== Mus musculus Atf6 – Cyclic AMP-dependent transcription factor ATF-6 alpha ==

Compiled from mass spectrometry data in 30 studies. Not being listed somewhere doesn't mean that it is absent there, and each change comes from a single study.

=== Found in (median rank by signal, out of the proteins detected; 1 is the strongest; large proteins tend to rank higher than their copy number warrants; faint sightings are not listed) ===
  blood plasma; no. 1100 of 1900 (2 studies, 830 to 1300)
  cerebrospinal fluid; no. 1200 of 1900 (1 study)
  MII oocytes; no. 2600 of 5200 (2 studies, 1700 to 3500)
  cancer-associated fibroblasts; no. 2800 of 5500 (1 study)
  J774A.1 cells; no. 3800 of 5900 (1 study)
  MIN6 cells; no. 4700 of 8300 (1 study)
  pancreatic islets; no. 4900 of 8500 (2 studies, 4300 to 5500)
  NSC-34 cells; no. 4300 of 6300 (1 study)
  Neuro-2a cells; no. 4600 of 7200 (2 studies, 4500 to 4800)
  cerebral cortex; no. 4500 of 6600 (1 study)
  ML-1 cells; no. 4600 of 7000 (1 study)
  embryonic fibroblasts; no. 6100 of 8800 (1 study)

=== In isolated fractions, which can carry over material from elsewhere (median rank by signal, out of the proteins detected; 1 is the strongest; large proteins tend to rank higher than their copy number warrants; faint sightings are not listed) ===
  blood serum, glycoprotein enrichment; no. 120 of 600 (1 study)

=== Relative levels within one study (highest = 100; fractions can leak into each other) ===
  MII oocytes 100, late 1-cell embryo 76, 8-cell embryo 22, blastocyst 19

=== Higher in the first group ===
  TLR9 ligand added vs none, in wild-type B cells stimulated with anti-IgM and anti-CD40 [splenic CD23+ B cells from mice, purified and stimulated in vitro]: 2.3-fold (n=4)
  TLR9 ligand added vs none, in Rock1 knockout B cells stimulated with anti-IgM and anti-CD40 [splenic CD23+ B cells from mice, purified and stimulated in vitro]: 2-fold (n=4)
  CD3/CD28 activation for 24 h vs non-stimulated, empty vector [primary CD4+ T cells from mice transduced with an empty vector]: quantified only in Control 24 h (n=4)
  CD3/CD28 activation for 48 h vs non-stimulated, empty vector [primary CD4+ T cells from mice transduced with an empty vector]: quantified only in Control 48 h (n=4)
  LPS (24 h) vs untreated, in wild type cells [immortalized adult-derived mouse microglial (IMG) cells]: 1.6-fold (n=3)
  LPS (24 h) vs untreated, in Kdm5b knockout cells [immortalized adult-derived mouse microglial (IMG) cells]: 2.4-fold (n=3)
  wild-type Citrobacter rodentium infection vs uninfected [intestinal epithelial cells isolated from the colon of mice]: 1.5-fold (n=2)
  CCl4 vs olive oil control [liver of male C57BL/6 mice]: 3.1-fold (n=3)
  liver-specific Lonp1 knockout vs wild type [liver of mice]: quantified only in Lonp1 knockout (n=3)
  CpG vs mock [MutuDC dendritic cell line from mouse]: 6.2-fold (n=3)
  zygotene vs leptotene spermatocytes [sorted male germ cells from mouse testis]: quantified only in Zygotene (n=3)
  IL-1β and IL-23 (psoriatic) vs IL-7 alone (homeostatic) [in vitro-expanded IL-17-producing γδ T cells from mouse lymph nodes]: 1.5-fold (n=12)

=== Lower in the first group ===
  Myc knockout vs control [splenic follicular B cells from mice, sorted and activated in culture with anti-IgM and IL-4 for 24 h]: 1.9-fold (n=3)
  NMDA-induced chemical LTD vs untreated [primary cortical neurons cultured from E16.5 C57BL/6 mouse embryos]: 1.6-fold (n=4)
  NPLC0393 vs no NPLC0393, both with CCl4 [liver of male C57BL/6 mice]: 2.7-fold (n=3)

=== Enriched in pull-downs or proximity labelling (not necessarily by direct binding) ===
  Twinkle-K320E-APEX2 vs empty vector [APEX2 proximity-labelling streptavidin pull-downs from mouse C2C12 myoblasts]: quantified only in K320E-APEX2 (n=3)
  TurboID pull-down vs general negative control [TurboID streptavidin pull-downs from mouse embryonic fibroblast cells]: 7-fold (n=5)